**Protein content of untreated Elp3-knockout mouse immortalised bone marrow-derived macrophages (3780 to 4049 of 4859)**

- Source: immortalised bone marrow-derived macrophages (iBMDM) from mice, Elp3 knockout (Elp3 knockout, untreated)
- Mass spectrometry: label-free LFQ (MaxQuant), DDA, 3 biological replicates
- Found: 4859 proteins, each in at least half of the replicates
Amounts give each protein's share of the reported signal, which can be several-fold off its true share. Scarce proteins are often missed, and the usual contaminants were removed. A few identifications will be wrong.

3780. Protein ECT2 (Ect2); 24 ppm
3781. Splicing factor, suppressor of white-apricot homolog (Sfswap); 24 ppm
3782. Disheveled-associated activator of morphogenesis 1 (Daam1); 24 ppm
3783. Histone lysine acetyltransferase CREBBP (Crebbp); 24 ppm
3784. Serine/threonine-protein kinase RIO2 (Riok2); 24 ppm
3785. Nuclease EXOG, mitochondrial (Exog); 24 ppm
3786. Claspin (Clspn); 24 ppm
3787. Lariat debranching enzyme (Dbr1); 24 ppm
3788. Sodium/potassium-transporting ATPase subunit alpha-3 (Atp1a3); 24 ppm
3789. CYFIP-related Rac1 interactor A (Cyria); 24 ppm
3790. Histone PARylation factor 1 (Hpf1); 24 ppm
3791. Protein THEM6 (Them6); 24 ppm
3792. Myelin protein zero-like protein 1 (Mpzl1); 24 ppm
3793. SAM domain-containing protein SAMSN-1 (Samsn1); 24 ppm
3794. Manganese-dependent ADP-ribose/CDP-alcohol diphosphatase (Adprm); 24 ppm
3795. Neudesin (Nenf); 24 ppm
3796. Protrudin (Zfyve27); 24 ppm
3797. Proline-rich AKT1 substrate 1 (Akt1s1); 24 ppm
3798. tRNA endonuclease ANKZF1 (Ankzf1); 24 ppm
3799. Solute carrier family 12 member 2 (Slc12a2); 24 ppm
3800. Serine/threonine-protein kinase PLK1 (Plk1); 24 ppm
3801. Vacuolar protein-sorting-associated protein 25 (Vps25); 24 ppm
3802. Putative ribosome-binding factor A, mitochondrial (Rbfa); 24 ppm
3803. Homocysteine-responsive endoplasmic reticulum-resident ubiquitin-like domain member 1 protein (Herpud1); 24 ppm
3804. Chromodomain Y-like protein (Cdyl); 24 ppm
3805. Alpha-ketoglutarate-dependent dioxygenase alkB homolog 3 (Alkbh3); 24 ppm
3806. Inositol 1,4,5-trisphosphate-gated calcium channel ITPR3 (Itpr3); 24 ppm
3807. T-complex protein 11-like protein 2 (Tcp11l2); 24 ppm
3808. Golgi SNAP receptor complex member 2 (Gosr2); 24 ppm
3809. Tumor protein D52 (Tpd52); 24 ppm
3810. Syntaxin-8 (Stx8); 24 ppm
3811. Insulin-like growth factor 1 receptor (Igf1r); 24 ppm
3812. PIN2/TERF1-interacting telomerase inhibitor 1 (Pinx1); 24 ppm
3813. Ubiquitin-protein ligase E3A (Ube3a); 24 ppm
3814. Epidermal growth factor receptor substrate 15 (Eps15); 24 ppm
3815. Nondiscriminating glutamyl-tRNA synthetase EARS2, mitochondrial (Ears2); 24 ppm
3816. Sorting nexin-24 (Snx24); 24 ppm
3817. Glycogen [starch] synthase, muscle (Gys1); 24 ppm
3818. Ribosome assembly protein METTL17, mitochondrial (Mettl17); 24 ppm
3819. Inositol monophosphatase 1 (Impa1); 24 ppm
3820. ATP synthase F(0) complex subunit k, mitochondrial (Atp5mk); 24 ppm
3821. Erlin-1 (Erlin1); 24 ppm
3822. UDP-glucose 4-epimerase (Gale); 24 ppm
3823. Kinesin light chain 4 (Klc4); 24 ppm
3824. Tetratricopeptide repeat protein 17 (Ttc17); 24 ppm
3825. Syntaxin-binding protein 1 (Stxbp1); 24 ppm
3826. Protein EVI2B (Evi2b); 23 ppm
3827. Protein FAM91A1 (Fam91a1); 23 ppm
3828. Solute carrier family 15 member 4 (Slc15a4); 23 ppm
3829. Leucine-rich repeat-containing protein 75A (Lrrc75a); 23 ppm
3830. Nuclear factor of activated T-cells, cytoplasmic 1 (Nfatc1); 23 ppm
3831. Protein PIMREG (Pimreg); 23 ppm
3832. Prolyl-tRNA synthetase associated domain-containing protein 1 (Prorsd1); 23 ppm
3833. Uveal autoantigen with coiled-coil domains and ankyrin repeats (Uaca); 23 ppm
3834. PITH domain-containing protein 1 (Pithd1); 23 ppm
3835. UPF0598 protein C8orf82 homolog (Q8VE95); 23 ppm
3836. Translation initiation factor eIF2 assembly protein (Cdc123); 23 ppm
3837. ABI gene family member 3 (Abi3); 23 ppm
3838. Actin-related protein 8 (Actr8); 23 ppm
3839. Vesicle-associated membrane protein 4 (Vamp4); 23 ppm
3840. PHD finger protein 20 (Phf20); 23 ppm
3841. ADP-ribosylation factor-like protein 1 (Arl1); 23 ppm
3842. T-lymphocyte activation antigen CD86 (Cd86); 23 ppm
3843. Importin-11 (Ipo11); 23 ppm
3844. Poly(A) polymerase alpha (Papola); 23 ppm
3845. Vacuolar protein sorting-associated protein 33B (Vps33b); 23 ppm
3846. Proteasome assembly chaperone 1 (Psmg1); 23 ppm
3847. Nuclear autoantigen Sp-100 (Sp100); 23 ppm
3848. Transcription termination factor 2 (Ttf2); 23 ppm
3849. Chitobiosyldiphosphodolichol beta-mannosyltransferase (Alg1); 23 ppm
3850. Ubiquitin carboxyl-terminal hydrolase isozyme L1 (Uchl1); 23 ppm
3851. GATOR2 complex protein MIOS (Mios); 23 ppm
3852. Protein phosphatase methylesterase 1 (Ppme1); 23 ppm
3853. Tyrosine-protein phosphatase non-receptor type 9 (Ptpn9); 23 ppm
3854. Polypeptide N-acetylgalactosaminyltransferase 1 (Galnt1); 23 ppm
3855. Peroxisomal membrane protein PEX14 (Pex14); 23 ppm
3856. C-Maf-inducing protein (Cmip); 23 ppm
3857. Cyclin-dependent kinase 17 (Cdk17); 23 ppm
3858. Peroxisomal targeting signal 1 receptor (Pex5); 23 ppm
3859. Inactive hydroxysteroid dehydrogenase-like protein 1 (Hsdl1); 23 ppm
3860. Protein MON2 homolog (Mon2); 23 ppm
3861. TraB domain-containing protein (Trabd); 23 ppm
3862. Exocyst complex component 2 (Exoc2); 23 ppm
3863. Swi5-dependent recombination DNA repair protein 1 homolog (Sfr1); 23 ppm
3864. NAD-dependent protein deacetylase sirtuin-7 (Sirt7); 23 ppm
3865. Uncharacterized protein C1orf50 homolog (Q5EBG8); 23 ppm
3866. RNA 3'-terminal phosphate cyclase-like protein (Rcl1); 23 ppm
3867. Neurochondrin (Ncdn); 23 ppm
3868. Dual specificity tyrosine-phosphorylation-regulated kinase 1A (Dyrk1a); 23 ppm
3869. WD repeat-containing protein 48 (Wdr48); 23 ppm
3870. RasGAP-activating-like protein 1 (Rasal1); 23 ppm
3871. Diacylglycerol lipase-beta (Daglb); 23 ppm
3872. Exocyst complex component 5 (Exoc5); 23 ppm
3873. Beta/gamma crystallin domain-containing protein 3 (Crybg3); 23 ppm
3874. Survival of motor neuron-related-splicing factor 30 (Smndc1); 23 ppm
3875. Solute carrier family 12 member 7 (Slc12a7); 23 ppm
3876. NEDD4-like E3 ubiquitin-protein ligase WWP2 (Wwp2/Wwp1); 23 ppm
3877. T-cell immunomodulatory protein (Itfg1); 23 ppm
3878. Neural cell adhesion molecule L1 (L1cam); 23 ppm
3879. Tax1-binding protein 1 homolog (Tax1bp1); 22 ppm
3880. Transducin-like enhancer protein 3 (Tle3); 22 ppm
3881. Shootin-1 (Shtn1); 22 ppm
3882. Receptor-interacting serine/threonine-protein kinase 2 (Ripk2); 22 ppm
3883. Transmembrane emp24 domain-containing protein 1 (Tmed1); 22 ppm
3884. Protein MCM10 homolog (Mcm10); 22 ppm
3885. Short/branched chain specific acyl-CoA dehydrogenase, mitochondrial (Acadsb); 22 ppm
3886. Phosphomevalonate kinase (Pmvk); 22 ppm
3887. Mitochondrial fission 1 protein (Fis1); 22 ppm
3888. Peptidyl-prolyl cis-trans isomerase-like 1 (Ppil1); 22 ppm
3889. Glia maturation factor beta (Gmfb); 22 ppm
3890. Ras and Rab interactor 2 (Rin2); 22 ppm
3891. Phosphatidylserine lipase ABHD16A (Abhd16a); 22 ppm
3892. Exocyst complex component 3 (Exoc3); 22 ppm
3893. Protein FAM118B (Fam118b); 22 ppm
3894. Ethylmalonyl-CoA decarboxylase (Echdc1); 22 ppm
3895. Ubiquitin-associated and SH3 domain-containing protein B (Ubash3b); 22 ppm
3896. Zinc finger protein 740 (Znf740); 22 ppm
3897. Mediator of RNA polymerase II transcription subunit 13 (Med13); 22 ppm
3898. Serine-protein kinase ATM (Atm); 22 ppm
3899. SAGA-associated factor 29 (Sgf29); 22 ppm
3900. SLAM family member 5 (Cd84); 22 ppm
3901. Laminin subunit gamma-1 (Lamc1); 22 ppm
3902. RPA-related protein RADX (Radx); 22 ppm
3903. Glutamyl-tRNA(Gln) amidotransferase subunit A, mitochondrial (Qrsl1); 22 ppm
3904. Dipeptidyl peptidase 8 (Dpp8); 22 ppm
3905. 2'-5'-oligoadenylate synthase 1A (Oas1a); 22 ppm
3906. Alpha-1,6-mannosylglycoprotein 6-beta-N-acetylglucosaminyltransferase A (Mgat5); 22 ppm
3907. EKC/KEOPS complex subunit Tp53rkb (Tp53rkb); 22 ppm
3908. Cyclin-H (Ccnh); 22 ppm
3909. Transformation/transcription domain-associated protein (Trrap); 22 ppm
3910. Serine/threonine-protein phosphatase 2A 56 kDa regulatory subunit epsilon isoform (Ppp2r5e); 22 ppm
3911. E3 ubiquitin-protein ligase RNF128 (Rnf128); 22 ppm
3912. Inhibitor of nuclear factor kappa-B kinase subunit alpha (Chuk); 22 ppm
3913. NADH dehydrogenase [ubiquinone] 1 alpha subcomplex assembly factor 4 (Ndufaf4); 22 ppm
3914. Ubiquitin-conjugating enzyme E2 G2 (Ube2g2); 22 ppm
3915. DNA replication complex GINS protein PSF1 (Gins1); 22 ppm
3916. Polypeptide N-acetylgalactosaminyltransferase 12 (Galnt12); 22 ppm
3917. Zinc finger protein 319 (Znf319); 22 ppm
3918. CDK5 regulatory subunit-associated protein 2 (Cdk5rap2); 22 ppm
3919. Cytohesin-4 (Cyth4); 22 ppm
3920. A-kinase anchor protein 13 (Akap13); 22 ppm
3921. CD2 antigen cytoplasmic tail-binding protein 2 (Cd2bp2); 22 ppm
3922. Zinc finger protein 646 (Zfp646); 22 ppm
3923. O-phosphoseryl-tRNA(Sec) selenium transferase (Sepsecs); 22 ppm
3924. Peptidyl-prolyl cis-trans isomerase FKBP11 (Fkbp11); 22 ppm
3925. WD and tetratricopeptide repeats protein 1 (Wdtc1); 22 ppm
3926. Leucine-rich repeat and calponin homology domain-containing protein 1 (Lrch1); 22 ppm
3927. RNA-binding protein 47 (Rbm47); 22 ppm
3928. Lysine-specific demethylase 2A (Kdm2a); 22 ppm
3929. Protein CEBPZOS (Cebpzos); 22 ppm
3930. Trafficking protein particle complex subunit 11 (Trappc11); 22 ppm
3931. Protein Wiz (Wiz); 22 ppm
3932. CD2-associated protein (Cd2ap); 22 ppm
3933. Surfeit locus protein 6 (Surf6); 22 ppm
3934. STE20-related kinase adapter protein alpha (Strada); 22 ppm
3935. RNA-binding region-containing protein 3 (Rnpc3); 21 ppm
3936. U5 small nuclear ribonucleoprotein TSSC4 (Tssc4); 21 ppm
3937. Neuropilin-2 (Nrp2); 21 ppm
3938. L-2-hydroxyglutarate dehydrogenase, mitochondrial (L2hgdh); 21 ppm
3939. Large ribosomal subunit protein mL63 (Mrpl57); 21 ppm
3940. Glutaminyl-peptide cyclotransferase (Qpct); 21 ppm
3941. Myb-related protein B (Mybl2); 21 ppm
3942. 2-5A-dependent ribonuclease (Rnasel); 21 ppm
3943. Centrosome-associated protein CEP250 (Cep250); 21 ppm
3944. C-type lectin domain family 7 member A (Clec7a); 21 ppm
3945. 1-phosphatidylinositol 3-phosphate 5-kinase (Pikfyve); 21 ppm
3946. Vacuolar protein-sorting-associated protein 36 (Vps36); 21 ppm
3947. Natural killer cell receptor 2B4 (Cd244); 21 ppm
3948. Early growth response protein 3 (Egr3); 21 ppm
3949. Tyrosyl-DNA phosphodiesterase 1 (Tdp1); 21 ppm
3950. Receptor-type tyrosine-protein phosphatase eta (Ptprj); 21 ppm
3951. RNA/RNP complex-1-interacting phosphatase (Dusp11); 21 ppm
3952. NEDD4-binding protein 2-like 2 (N4bp2l2); 21 ppm
3953. Cullin-4A (Cul4a); 21 ppm
3954. Girdin (Ccdc88a); 21 ppm
3955. Galactose mutarotase (Galm); 21 ppm
3956. Protein unc-45 homolog A (Unc45a); 21 ppm
3957. Ethanolamine kinase 1 (Etnk1); 21 ppm
3958. Serine/threonine-protein kinase SIK3 (Sik3); 21 ppm
3959. C-type lectin domain family 4 member D (Clec4d); 21 ppm
3960. Programmed cell death protein 2 (Pdcd2); 21 ppm
3961. YEATS domain-containing protein 2 (Yeats2); 21 ppm
3962. E3 ubiquitin-protein ligase MYCBP2 (Mycbp2); 21 ppm
3963. DNA-binding protein REPIN1 (Repin1); 21 ppm
3964. DNA/RNA-binding protein KIN17 (Kin); 21 ppm
3965. Serine palmitoyltransferase 2 (Sptlc2); 21 ppm
3966. Genetic suppressor element 1 (Gse1); 21 ppm
3967. WD repeat and FYVE domain-containing protein 3 (Wdfy3); 21 ppm
3968. VPS35 endosomal protein-sorting factor-like (Vps35l); 21 ppm
3969. Adenylosuccinate synthetase isozyme 1 (Adss1); 21 ppm
3970. Retinoic acid-induced protein 1 (Rai1); 21 ppm
3971. GTP-binding protein 10 (Gtpbp10); 21 ppm
3972. Polynucleotide 5'-hydroxyl-kinase NOL9 (Nol9); 21 ppm
3973. Enoyl-[acyl-carrier-protein] reductase, mitochondrial (Mecr); 21 ppm
3974. Golgi membrane protein 1 (Golm1); 21 ppm
3975. Tetratricopeptide repeat protein 33 (Ttc33); 21 ppm
3976. Mitochondrial dicarboxylate carrier (Slc25a10); 21 ppm
3977. AP-1 complex subunit gamma-like 2 (Ap1g2); 21 ppm
3978. Mitochondrial Rho GTPase 2 (Rhot2); 21 ppm
3979. Tumor necrosis factor receptor type 1-associated DEATH domain protein (Tradd); 21 ppm
3980. Caspase-6 (Casp6); 21 ppm
3981. Microtubule organization protein AKNA (Akna); 21 ppm
3982. Oxysterol-binding protein-related protein 9 (Osbpl9); 21 ppm
3983. Caspase recruitment domain-containing protein 9 (Card9); 21 ppm
3984. Leucine-rich repeat-containing protein 14 (Lrrc14); 21 ppm
3985. A-kinase anchor protein 9 (Akap9); 21 ppm
3986. Protein FAM3A (Fam3a); 21 ppm
3987. Mediator of RNA polymerase II transcription subunit 7 (Med7); 21 ppm
3988. Ran guanine nucleotide release factor (Rangrf); 21 ppm
3989. Microtubule-associated serine/threonine-protein kinase 3 (Mast3); 21 ppm
3990. Ras-related protein Rab-4B (Rab4b); 21 ppm
3991. GPI-anchor transamidase (Pigk); 21 ppm
3992. Syntaxin-18 (Stx18); 21 ppm
3993. Sec1 family domain-containing protein 2 (Scfd2); 21 ppm
3994. PHD finger protein 10 (Phf10); 21 ppm
3995. Large neutral amino acids transporter small subunit 2 (Slc7a8); 21 ppm
3996. Nonsense-mediated mRNA decay factor SMG7 (Smg7); 21 ppm
3997. HEAT repeat-containing protein 5B (Heatr5b); 21 ppm
3998. Polypeptide N-acetylgalactosaminyltransferase 2 (Galnt2); 21 ppm
3999. Fanconi anemia group J protein homolog (Brip1); 20 ppm
4000. Death-associated protein kinase 3 (Dapk3); 20 ppm
4001. General transcription and DNA repair factor IIH helicase/translocase subunit XPB (Ercc3); 20 ppm
4002. Ran-binding protein 9 (Ranbp9); 20 ppm
4003. DnaJ homolog subfamily B member 4 (Dnajb4); 20 ppm
4004. Target of rapamycin complex subunit LST8 (Mlst8); 20 ppm
4005. Zinc finger C2HC domain-containing protein 1A (Zc2hc1a); 20 ppm
4006. Pyruvate dehydrogenase phosphatase regulatory subunit, mitochondrial (Pdpr); 20 ppm
4007. Transport and Golgi organization 2 homolog (Tango2); 20 ppm
4008. Integrator complex subunit 6-like (Ints6l); 20 ppm
4009. TRAF-type zinc finger domain-containing protein 1 (Trafd1); 20 ppm
4010. DNA topoisomerase 3-beta-1 (Top3b); 20 ppm
4011. Ankyrin repeat and SAM domain-containing protein 1A (Anks1a); 20 ppm
4012. DNA polymerase delta subunit 2 (Pold2); 20 ppm
4013. Heat shock 70 kDa protein 4L (Hspa4l); 20 ppm
4014. FYVE, RhoGEF and PH domain-containing protein 6 (Fgd6); 20 ppm
4015. Diphosphoinositol polyphosphate phosphohydrolase 1 (Nudt3); 20 ppm
4016. Volume-regulated anion channel subunit LRRC8A (Lrrc8a); 20 ppm
4017. Kynurenine--oxoglutarate transaminase 3 (Kyat3); 20 ppm
4018. AT-rich interactive domain-containing protein 4A (Arid4a); 20 ppm
4019. Guanine nucleotide-binding protein G(i) subunit alpha-3 (Gnai3); 20 ppm
4020. NEDD8-conjugating enzyme UBE2F (Ube2f); 20 ppm
4021. UPF0449 protein C19orf25 homolog (Q9D7E4); 20 ppm
4022. tRNA wybutosine-synthesizing protein 4 (Lcmt2); 20 ppm
4023. U6 snRNA-associated Sm-like protein LSm1 (Lsm1); 20 ppm
4024. Tetratricopeptide repeat protein 7A (Ttc7a); 20 ppm
4025. Elongator complex protein 2 (Elp2); 20 ppm
4026. Nucleoporin p58/p45 (Nup58); 20 ppm
4027. CDKN2A-interacting protein (Cdkn2aip); 20 ppm
4028. Rab-like protein 6 (Rabl6); 20 ppm
4029. Histone-lysine N-methyltransferase NSD3 (Nsd3); 20 ppm
4030. Transcription factor E2-alpha (Tcf3); 20 ppm
4031. CMP-N-acetylneuraminate-beta-galactosamide-alpha-2,3-sialyltransferase 1 (St3gal1); 20 ppm
4032. Protein argonaute-2 (Ago2); 20 ppm
4033. Glutaminyl-peptide cyclotransferase-like protein (Qpctl); 20 ppm
4034. Ubiquitin conjugation factor E4 A (Ube4a); 20 ppm
4035. Protein phosphatase Slingshot homolog 2 (Ssh2); 20 ppm
4036. Delta(24)-sterol reductase (Dhcr24); 20 ppm
4037. Exostosin-like 2 (Extl2); 20 ppm
4038. NAD-dependent protein deacetylase sirtuin-1 (Sirt1); 20 ppm
4039. Phosphatidylinositol-3-phosphate phosphatase MTMR1 (Mtmr1); 20 ppm
4040. Protein HIRA (Hira); 20 ppm
4041. AF4/FMR2 family member 1 (Aff1); 20 ppm
4042. Transforming growth factor beta-1 proprotein (Tgfb1); 20 ppm
4043. Small nuclear ribonucleoprotein E (Snrpe); 20 ppm
4044. Disks large-associated protein 5 (Dlgap5); 20 ppm
4045. Ubiquitin carboxyl-terminal hydrolase 47 (Usp47); 20 ppm
4046. Serine/threonine-protein kinase A-Raf (Araf); 20 ppm
4047. Protein PBDC1 (Pbdc1); 20 ppm
4048. Alpha-ketoglutarate-dependent dioxygenase FTO (Fto); 20 ppm
4049. Lysine-specific demethylase 5C (Kdm5c/Kdm5d); 20 ppm